# Bos taurus Integrin subunit alpha 8 (ITGA8) [E1BNM2]

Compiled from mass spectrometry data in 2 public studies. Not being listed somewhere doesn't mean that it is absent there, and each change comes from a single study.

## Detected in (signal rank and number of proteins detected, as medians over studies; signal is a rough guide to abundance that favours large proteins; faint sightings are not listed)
* arcuate nucleus [rank 3000 of 4300 (1 study)]

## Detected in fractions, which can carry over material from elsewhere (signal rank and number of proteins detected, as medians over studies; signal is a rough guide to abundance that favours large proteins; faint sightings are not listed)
* oviduct, decellularized extracellular matrix [rank 690 of 2500 (1 study)]

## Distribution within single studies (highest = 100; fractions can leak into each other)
* oviduct decellularized extracellular matrix 100, ovarian medulla decellularized extracellular matrix 55, ovarian cortex decellularized extracellular matrix 49, endometrium decellularized extracellular matrix 20

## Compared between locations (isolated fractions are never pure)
* Bos taurus decellularized extracellular matrix | endometrium vs oviduct | 4.1-fold lower (n=10)